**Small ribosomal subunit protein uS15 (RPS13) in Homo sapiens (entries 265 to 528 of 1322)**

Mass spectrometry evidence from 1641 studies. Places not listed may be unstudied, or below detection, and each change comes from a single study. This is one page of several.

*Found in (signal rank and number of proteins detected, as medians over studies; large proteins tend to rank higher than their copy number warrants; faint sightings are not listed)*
iPSC-derived astrocytes (Homo sapiens with JC polyomavirus); rank 260 of 7600 (1 study)
microglia; rank 260 of 7200 (1 study)
liver metastasis; rank 260 of 7000 (1 study)
cancer-associated fibroblasts; rank 250 of 6700 (2 studies, 150 to 350)
bone marrow mesenchymal stromal cells; rank 210 of 4800 (2 studies, 180 to 240)
regulatory T cells; rank 170 of 3100 (1 study)
neuroepithelial stem cells; rank 170 of 3200 (1 study)
KG-1a cells; rank 240 of 6000 (1 study)
iPSC-derived myoblasts; rank 230 of 5700 (1 study)
QH cells; rank 180 of 3500 (1 study)
KGN cells; rank 200 of 4100 (3 studies, 110 to 310)
TIG-3 cells; rank 250 of 6700 (1 study)
oral squamous cell carcinoma; rank 210 of 4600 (1 study)
MCF7 cells; rank 200 of 4200 (37 studies, middle half 120 to 320)
SiHa cells (Homo sapiens with Human papillomavirus type 16); rank 200 of 3900 (1 study)
lung alveoli; rank 130 of 1700 (1 study)
H226 cells; rank 180 of 3100 (1 study)
BT-474 cells; rank 240 of 5800 (4 studies, 63 to 570)
Mono-Mac-6 cells; rank 240 of 6000 (1 study)
gastric tumor tissue immune cells; rank 130 of 1600 (1 study)
RPTEC/TERT1 cells; rank 180 of 3300 (2 studies, 130 to 240)
HFE cells; rank 130 of 1700 (1 study)
dermal lymphatic endothelial cells; rank 220 of 4600 (1 study)
H9 embryonic stem cells; rank 220 of 4600 (1 study)
brain organoids (Homo sapiens with Oropouche virus); rank 230 of 5200 (1 study)
NBL-S cells; rank 200 of 3900 (1 study)
CCRF-CEM cells; rank 200 of 3600 (1 study)
SK-N-SH cells (Homo sapiens with West Nile virus); rank 180 of 3200 (1 study)
DLD-1 cells; rank 200 of 3800 (9 studies, middle half 78 to 200)
P12-ICHIKAWA cells; rank 190 of 3300 (1 study)
astrocytes (Homo sapiens with Human immunodeficiency virus 1 with Severe acute respiratory syndrome coronavirus 2); rank 240 of 5600 (1 study)
pancreatic cancer cells; rank 260 of 6300 (3 studies, 86 to 340)
BxPC-3 cells; rank 190 of 3300 (3 studies, 190 to 300)
HSMM-C3 cells; rank 210 of 4100 (1 study)
KG-1 cells; rank 250 of 6000 (1 study)
glioma stem cells; rank 270 of 7000 (3 studies, 150 to 350)
prostate cancer organoids; rank 280 of 7100 (1 study)
NB4 cells; rank 230 of 4900 (2 studies, 220 to 230)
ovarian tumor; rank 280 of 7300 (3 studies, 140 to 310)
diffuse intrinsic pontine glioma cells; rank 170 of 2600 (1 study)
Panc-1 cells; rank 240 of 5300 (9 studies, middle half 190 to 360)
pericytes (Homo sapiens with Human immunodeficiency virus 1 with Severe acute respiratory syndrome coronavirus 2); rank 260 of 6500 (1 study)
H441 cells; rank 280 of 7600 (3 studies, 180 to 290)
U251 cells; rank 240 of 5400 (3 studies, 130 to 480)
BEAS-2B cells; rank 170 of 2500 (3 studies, 130 to 620)
H1975 cells; rank 180 of 3000 (1 study)
maternal-fetal contact region; rank 120 of 1200 (1 study)
HFE145 cells; rank 160 of 2400 (1 study)
iPSC-derived astrocytes; rank 280 of 6800 (4 studies, 170 to 1700)
ReN-derived astrocytes; rank 160 of 2300 (1 study)
SW1463 cells; rank 310 of 8600 (1 study)
astrocytes (Homo sapiens with Severe acute respiratory syndrome coronavirus 2); rank 250 of 5600 (1 study)
LS1034 cells; rank 300 of 7900 (1 study)
MNT-1 cells; rank 260 of 5800 (2 studies, 130 to 390)
LNCaP cells; rank 240 of 5000 (8 studies, middle half 73 to 570)
EGI-1 cells; rank 260 of 5800 (1 study)
intermediate monocytes; rank 220 of 4100 (1 study)
T24 cells; rank 230 of 4400 (4 studies, 73 to 420)
THP-1 macrophages; rank 220 of 4000 (10 studies, middle half 190 to 300)
BT-549 cells; rank 260 of 5900 (4 studies, 150 to 500)
naive T cells; rank 250 of 5400 (1 study)
HMC3 cells; rank 310 of 8100 (2 studies, 61 to 560)
SCC-25 cells; rank 200 of 3300 (1 study)
NUGC cells; rank 160 of 2200 (1 study)
umbilical vein endothelial cells; rank 220 of 4100 (6 studies, 75 to 620)
NCI-H1650 cells; rank 200 of 3300 (1 study)
transplanted colon organoids; rank 240 of 4700 (1 study)
Huh1 cells; rank 270 of 5900 (2 studies, 67 to 470)
NT2-D1 cells; rank 240 of 4800 (1 study)
LN-229 cells; rank 160 of 2000 (2 studies, 91 to 220)
IMR-32 cells; rank 200 of 3200 (1 study)
ML-2 cells; rank 270 of 5800 (1 study)
brainstem organoids; rank 190 of 3000 (1 study)
HEK293 Flp-In cells; rank 320 of 8400 (1 study)
luminal progenitor cells; rank 270 of 5800 (1 study)
intestinal organoid monolayers (Homo sapiens with microbial community); rank 280 of 6300 (1 study)
Burkitt lymphoma tumor; rank 250 of 4900 (1 study)
KURAMOCHI cells; rank 260 of 5100 (1 study)
bone marrow plasma cells; rank 250 of 4900 (2 studies, 120 to 380)
CD34+ bone marrow cells; rank 230 of 4100 (1 study)
endometrium; rank 230 of 4000 (1 study)
CD8+ T cells; rank 180 of 2400 (4 studies, 86 to 360)
U2OS cells; rank 250 of 4800 (20 studies, middle half 170 to 500)
CuFi-5 cells; rank 220 of 3700 (1 study)
NCI-H1975 cells; rank 270 of 5500 (2 studies, 84 to 450)
trophectoderm stem cells; rank 200 of 3000 (1 study)
pericytes (Homo sapiens with Severe acute respiratory syndrome coronavirus 2); rank 300 of 6500 (1 study)
activated CD4+ T cells; rank 220 of 3400 (1 study)
T-ALL cells; rank 250 of 4800 (2 studies, 200 to 300)
HSC-6 cells; rank 210 of 3200 (1 study)
CaOV3 cells; rank 260 of 5000 (1 study)
PEER cells; rank 210 of 3400 (1 study)
SK-N-SH cells (Homo sapiens with Japanese encephalitis virus); rank 210 of 3200 (1 study)
OKF6/TERT1 cells; rank 240 of 4100 (1 study)
2102Ep cells; rank 210 of 3200 (1 study)
Hs 578T cells; rank 280 of 5600 (2 studies, 150 to 410)
exocrine pancreas parenchyma; rank 180 of 2500 (1 study)
SK-N-SH cells; rank 220 of 3300 (1 study)
SK-N-BE(2) cells (Homo sapiens with Human alphaherpesvirus 3); rank 280 of 5600 (1 study)
SCaBER cells; rank 280 of 5400 (1 study)
ACH-3P cells; rank 190 of 2600 (1 study)
MUTZ-3 cells; rank 240 of 4200 (1 study)
THP-1 cells (Homo sapiens with Semliki Forest virus); rank 270 of 4900 (1 study)
prostate cancer cells; rank 260 of 4500 (4 studies, 120 to 580)
epithelial cells; rank 200 of 2900 (1 study)
SW48 cells; rank 220 of 3400 (1 study)
pancreatic islets; rank 260 of 4700 (3 studies, 170 to 320)
HBEC3-KT cells; rank 260 of 4600 (1 study)
valve interstitial cells; rank 340 of 7600 (1 study)
Ewing sarcoma cells; rank 330 of 7300 (1 study)
Calu-3 cells (Homo sapiens with Severe acute respiratory syndrome coronavirus 2); rank 330 of 7400 (4 studies, 110 to 710)
stratum corneum; rank 230 of 3500 (1 study)
A549 cells (Homo sapiens with Severe acute respiratory syndrome coronavirus 2); rank 250 of 4100 (4 studies, 99 to 400)
MDA-MB-468 cells; rank 290 of 5600 (5 studies, 230 to 490)
Merkel cell carcinoma xenograft tumor (Homo sapiens with Mus musculus); rank 400 of 11000 (1 study)
patient-derived glioblastoma cells; rank 250 of 4100 (1 study)
myotubes; rank 200 of 2500 (3 studies, 70 to 260)
peripheral blood leukemia cells; rank 300 of 5600 (3 studies, 250 to 320)
breast cell lines; rank 190 of 2300 (1 study)
medulloblastoma tumor; rank 360 of 8300 (1 study)
head and neck squamous cell carcinoma tumor; rank 380 of 9200 (1 study)
H1792 cells; rank 210 of 2900 (1 study)
induced hepatocytes; rank 310 of 5900 (1 study)
hTERT RPE-1 cells; rank 340 of 7100 (3 studies, 240 to 860)
mesenchymal stem cells; rank 280 of 4800 (4 studies, 63 to 620)
ECRF24 cells; rank 230 of 3300 (1 study)
Kasumi-1 cells; rank 270 of 4500 (3 studies, 100 to 1200)
SK-OV-3 cells; rank 250 of 3900 (5 studies, 190 to 340)
WM-266-4 cells; rank 200 of 2500 (1 study)
gingival epithelial cells; rank 140 of 1100 (1 study)
MRC-5 cells; rank 280 of 4700 (2 studies, 140 to 420)
bronchial epithelial cells (Homo sapiens with Severe acute respiratory syndrome-related coronavirus); rank 300 of 5400 (1 study)
SUP-T1 cells; rank 210 of 2700 (2 studies, 170 to 260)
placenta barrier model; rank 340 of 7000 (1 study)
A431/CCKBR cells; rank 240 of 3500 (1 study)
HSB-2 cells; rank 240 of 3300 (1 study)
HCC827 cells; rank 280 of 4500 (2 studies)
WPMY-1 cells; rank 230 of 3100 (1 study)
GSC456 glioblastoma stem cells; rank 350 of 7000 (1 study)
cerebral organoids; rank 300 of 5400 (9 studies, middle half 240 to 580)
HK-2 cells; rank 280 of 4600 (2 studies, 250 to 320)
MDA-MB-231 cells; rank 270 of 4200 (39 studies, middle half 170 to 380)
blastocyst; rank 320 of 5800 (1 study)
OE19 cells; rank 240 of 3200 (1 study)
kidney organoids; rank 260 of 3800 (2 studies, 200 to 320)
epidermis of skin equivalent; rank 250 of 3700 (1 study)
bronchial epithelial cells (Homo sapiens with Severe acute respiratory syndrome coronavirus 2); rank 310 of 5400 (1 study)
MKN45 cells; rank 210 of 2400 (1 study)
articular chondrocytes; rank 270 of 4000 (2 studies, 240 to 290)
BJ fibroblasts; rank 210 of 2500 (1 study)
N/TERT keratinocytes; rank 290 of 4700 (1 study)
myoblasts; rank 220 of 2700 (2 studies, 190 to 240)
SUIT-2 cells; rank 200 of 2300 (2 studies, 190 to 210)
iPSC-derived macrophages; rank 280 of 4500 (4 studies, 190 to 450)
hTERT-BJ-5ta fibroblasts; rank 200 of 2300 (1 study)
gastric tumor tissue; rank 160 of 1500 (1 study)
pancreatic tumor epithelium; rank 240 of 3200 (1 study)
NCI-H292 cells; rank 190 of 2000 (1 study)
ACHN cells; rank 250 of 3400 (1 study)
ARPE-19 cells; rank 350 of 6600 (2 studies, 100 to 600)
Purkinje cells; rank 250 of 3400 (1 study)
enteroids; rank 340 of 6300 (1 study)
HL-60 cells; rank 300 of 4600 (6 studies, 93 to 390)
LUHMES cells; rank 300 of 4700 (2 studies, 61 to 540)
C3A cells; rank 260 of 3400 (1 study)
colorectal cancer organoids; rank 350 of 6200 (3 studies, 73 to 530)
Huh-7 Lunet cells; rank 230 of 2700 (1 study)
THP-1 cells (Homo sapiens with Mycobacterium marinum); rank 240 of 3100 (1 study)
GAMG cells; rank 370 of 7000 (2 studies, 360 to 380)
A1847 cells; rank 290 of 4400 (1 study)
esophagus; rank 230 of 2800 (6 studies, 120 to 830)
differentiated neural progenitor cells; rank 340 of 5900 (1 study)
SNU-423 cells; rank 360 of 6600 (1 study)
NB1 cells; rank 410 of 8300 (2 studies, 41 to 780)
memory T cells; rank 330 of 5500 (1 study)
naive B cells; rank 260 of 3300 (2 studies, 210 to 310)
SK-BR-3 cells; rank 340 of 5600 (3 studies, 100 to 410)
HepAD38 cells; rank 300 of 4400 (1 study)
Calu-3 cells; rank 390 of 7400 (2 studies, 350 to 430)
colon organoids; rank 260 of 3300 (3 studies, 140 to 340)
intrahepatic cholangiocarcinoma cell lines; rank 240 of 2700 (1 study)
MDA-MB-231-LM2 cells; rank 340 of 5600 (1 study)
U1 cells (Homo sapiens with Human immunodeficiency virus 1); rank 370 of 6400 (1 study)
ERα-CALUX cells; rank 320 of 4700 (1 study)
myoblasts (Homo sapiens with Zika virus); rank 260 of 3300 (1 study)
AsPC-1 cells; rank 290 of 4000 (3 studies, 240 to 470)
HPDE cells; rank 230 of 2500 (1 study)
colorectal tumor; rank 290 of 4000 (5 studies, 180 to 460)
iPSC-derived midbrain progenitor cells; rank 380 of 6700 (1 study)
Hs 766T cells; rank 230 of 2400 (2 studies, 200 to 250)
cardiac organoids; rank 340 of 5200 (2 studies, 300 to 380)
colon; rank 280 of 3500 (10 studies, middle half 180 to 300)
bile duct; rank 240 of 2800 (2 studies, 220 to 270)
BT-20 cells; rank 360 of 6000 (2 studies, 120 to 610)
Huh7 cells (Homo sapiens with Severe acute respiratory syndrome coronavirus 2); rank 360 of 5900 (2 studies, 74 to 650)
breast tumor; rank 270 of 3200 (9 studies, middle half 180 to 390)
MRC-5 cells (Homo sapiens with Simian adenovirus Y25 with Severe acute respiratory syndrome coronavirus 2); rank 360 of 5900 (1 study)
HPB-ALL cells; rank 270 of 3200 (1 study)
SEM cells; rank 430 of 8100 (1 study)
thyroid gland; rank 300 of 4000 (3 studies, 200 to 420)
cardiac microtissue; rank 280 of 3300 (1 study)
esophageal epithelium; rank 240 of 2500 (1 study)
peripheral blood AML blasts; rank 360 of 5500 (1 study)
HPAF-II cells; rank 300 of 3800 (2 studies, 260 to 350)
UM-UC-3 cells; rank 320 of 4100 (2 studies, 190 to 450)
SU-DIPGXIII cells; rank 250 of 2600 (1 study)
amniotic fluid cells; rank 260 of 2700 (1 study)
adrenal gland; rank 400 of 6300 (3 studies, 240 to 530)
glioblastoma tumor; rank 280 of 3100 (1 study)
KBM-7 cells; rank 440 of 7500 (1 study)
OMM2.3 cells; rank 290 of 3300 (1 study)
proximal tubular epithelial cells; rank 400 of 6400 (1 study)
cytotrophoblast progenitor cells; rank 270 of 2900 (1 study)
foreskin fibroblasts; rank 280 of 3000 (3 studies, 65 to 1100)
Caco-2 cells; rank 340 of 4500 (7 studies, 170 to 810)
iPSC-derived microglia; rank 350 of 4800 (4 studies, 290 to 1300)
induced regulatory T cells; rank 300 of 3500 (1 study)
RPMI-8226 cells; rank 360 of 4900 (3 studies, 84 to 660)
nasal epithelium ALI culture (Homo sapiens with Severe acute respiratory syndrome coronavirus 2); rank 340 of 4300 (1 study)
iPSC-derived podocytes; rank 300 of 3400 (1 study)
peripheral blood leukocytes; rank 330 of 4100 (1 study)
WaGa cells (Homo sapiens with Merkel cell polyomavirus); rank 330 of 4200 (1 study)
jejunal mucosa; rank 420 of 6400 (1 study)
anterior lens capsule; rank 380 of 5500 (1 study)
stem cell-derived islets; rank 360 of 4700 (1 study)
differentiated neurons; rank 300 of 3200 (1 study)
pancreatic duct-like organoids; rank 380 of 5200 (2 studies, 280 to 480)
air-liquid interface bronchial epithelial cultures (Homo sapiens with Rhinovirus C); rank 230 of 1900 (1 study)
coronary artery endothelial cells; rank 330 of 3900 (4 studies, 130 to 920)
stem cell-derived cerebral organoids; rank 400 of 5600 (1 study)
BPH1 cells; rank 210 of 1600 (1 study)
H292 cells; rank 220 of 1700 (1 study)
nasal epithelium ALI culture; rank 350 of 4300 (1 study)
differentiated SH-SY5Y cells; rank 200 of 1300 (1 study)
skull; rank 350 of 4200 (2 studies, 240 to 460)
H1688 cells; rank 250 of 2200 (1 study)
low-density neutrophils; rank 310 of 3200 (1 study)
Caco-2 cells (Homo sapiens with Severe acute respiratory syndrome coronavirus 2); rank 390 of 5100 (4 studies, 140 to 840)
OSU-CLL cells; rank 160 of 840 (1 study)
A-498 cells; rank 400 of 5300 (2 studies, 230 to 570)
iPSC-derived neural stem cells; rank 210 of 1500 (1 study)
monocytes (Homo sapiens with Zika virus); rank 290 of 2800 (1 study)
distal colon; rank 220 of 1600 (1 study)
A549 cells (Homo sapiens with Simian adenovirus Y25 with Severe acute respiratory syndrome coronavirus 2); rank 440 of 6400 (1 study)
LM3 cells; rank 400 of 5300 (1 study)
olfactory neuroepithelial cells; rank 300 of 2900 (1 study)
epidermis; rank 240 of 1900 (5 studies, 100 to 890)
meibomian gland carcinoma cells; rank 340 of 3800 (1 study)
pluripotent stem cell-derived neurons; rank 350 of 4100 (1 study)
pancreatic stellate cells; rank 290 of 2600 (2 studies, 250 to 320)
TEX cells; rank 460 of 6800 (1 study)
PC-3 and PC-3M cells; rank 290 of 2600 (1 study)
bone marrow stromal stem cells; rank 340 of 3700 (1 study)
bronchial epithelial cells; rank 340 of 3700 (3 studies, 200 to 410)
breast lobules; rank 170 of 900 (1 study)
choroid plexus organoids; rank 450 of 6300 (1 study)
bone marrow stromal cells; rank 300 of 2800 (2 studies, 270 to 330)
proximal colon; rank 220 of 1600 (1 study)
HepaRG cells; rank 270 of 2200 (3 studies, 210 to 320)
Caki-2 cells; rank 260 of 2100 (2 studies, 230 to 290)
giant cell tumor of bone cells; rank 480 of 7000 (1 study)
HGEK-16 gingival keratinocytes; rank 320 of 3100 (1 study)
HCC38 cells; rank 180 of 960 (1 study)
HLE-B3 cells; rank 390 of 4600 (1 study)